## Macaca mulatta Laminin subunit beta 3 (LAMB3)

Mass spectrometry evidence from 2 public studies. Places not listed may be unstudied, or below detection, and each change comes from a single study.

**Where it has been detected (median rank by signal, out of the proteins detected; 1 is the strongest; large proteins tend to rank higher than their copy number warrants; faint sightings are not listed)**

- liver | rank 1000 of 4900 (1 study)
- fallopian tube | rank 1700 of 6400 (1 study)

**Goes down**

- gestation day 110 vs day 85 — albumin-depleted amniotic fluid from pregnant rhesus macaques — 2.4-fold (n=7)
- gestation day 135 vs day 85 — albumin-depleted amniotic fluid from pregnant rhesus macaques — 2.8-fold (n=7)